DDIT4, DNA damage-inducible transcript 4 protein, Homo sapiens [Q9NX09]

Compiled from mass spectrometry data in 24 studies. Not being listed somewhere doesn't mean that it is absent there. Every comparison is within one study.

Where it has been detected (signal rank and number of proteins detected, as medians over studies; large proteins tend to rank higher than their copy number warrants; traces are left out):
breast  #2700 of 5900 (1 study)
SUM159PT cells  #3500 of 6400 (1 study)
K562 cells  #4200 of 7500 (1 study)
A549 cells  #4400 of 7900 (1 study)
A431 cells  #4500 of 7900 (1 study)
MD55A3 cells  #5000 of 7700 (1 study)
OPM-2 cells  #5100 of 8100 (1 study)
iPSC-derived macrophages  #5800 of 9100 (1 study)
JJN-3 cells  #5800 of 8400 (1 study)
NCI-H660 cells  #6200 of 9500 (1 study)

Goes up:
human HEK cells with inducible His-tagged SPG7; doxycycline-induced wild-type SPG7 vs uninduced (DMSO): 2.4x (n=5)
human HEK cells with inducible His-tagged SPG7; doxycycline-induced SPG7 E409Q vs uninduced (DMSO): 2.4x (n=5)
human HEK293T cells; MG132 vs DMSO in complete medium: quantified only in MG132 complete (n=4)
human HEK293T cells; MG132 vs DMSO in cysteine-free medium: quantified only in MG132 cys-free (n=4)
human HepG2 hepatoma cells; acetaminophen vs DMSO vehicle: quantified only in APAP (n=3)
human HepG2 hepatoma cells; diclofenac vs DMSO vehicle: quantified only in DCF (n=3)
human HT-1080 fibrosarcoma cells; elesclomol with CuCl2 vs vehicle (DMSO): 2.8x (n=3)
human HT-1080 fibrosarcoma cells; RSL3 vs vehicle (DMSO): 1.5x (n=3)
human IMR90 lung fibroblasts; 8 uM Bortezomib (4 h) vs untreated, proliferative cells: quantified only in Prolif. + Bortezomib (n=4)
human IMR90 lung fibroblasts; 8 uM Bortezomib (4 h) vs untreated, senescent cells: quantified only in Senescent + Bortezomib (n=4)
human KOLF2.1J iPSCs differentiated into neurons in culture; day 10 of neuronal differentiation vs undifferentiated iPSCs: quantified only in day 10 (n=5)
human OPM2 multiple myeloma cells; 100 nM carfilzomib (4 h) vs DMSO: 4.6x (n=3)
human OPM2 multiple myeloma cells; 3 nM carfilzomib (16 h) vs DMSO: 1.9x (n=3)
in vitro differentiated human SGBS adipocytes; 10 µM TCBPA vs DMSO (8 days): 2.2x (n=4)
human SW1222 colorectal cancer cells; hypoxia vs normoxia, both at pH 7.4: 11x (n=3)
human SW1222 colorectal cancer cells; hypoxia vs normoxia, both at pH 6.4: 7.4x (n=3)

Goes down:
human A549 lung adenocarcinoma cells; bleomycin (60 ug/mL, 72 h) vs DMSO control: 2x (n=5)
human ReNcell neural stem cells differentiated into neurons; day 18 vs day 0 of neuronal induction, 2D culture: 1.4x (n=2)
human SW1222 colorectal cancer cells; acidic pH 6.4 vs pH 7.4, both in hypoxia: 1.6x (n=3)

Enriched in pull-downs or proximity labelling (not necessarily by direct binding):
streptavidin pull-downs of biotinylated AviTag-ubiquitin from human HEK293T cells co-expressing HA-BirA fusions; BirA-TRIM2 wild type vs BirA alone, both with proteasome inhibitor: 2.2x (n=4)

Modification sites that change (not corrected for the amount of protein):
K129 ubiquitination (GlyGly-Lys) (Q9NX09): human A549-ACE2 cells; SARS-CoV-2 infection (24 h) vs mock: 4x lower (n=4)
K129 ubiquitination (GlyGly on lysine) (Q9NX09): human HepG2 cells stably transduced with lentivirus; serpinc1 overexpression vs control lentivirus: 2.4x higher (n=3)
S18 phosphorylation (Q9NX09): human HaCaT cells; 10% serum (10 min) vs untreated: 4.8x higher (n=4)
S19 phosphorylation (Q9NX09): human DLD-1 cells; 10% serum (10 min) vs untreated: 2.2x lower (n=4)
S19 phosphorylation (Q9NX09): human HaCaT cells; 10% serum (10 min) vs untreated: 7.9x lower (n=4)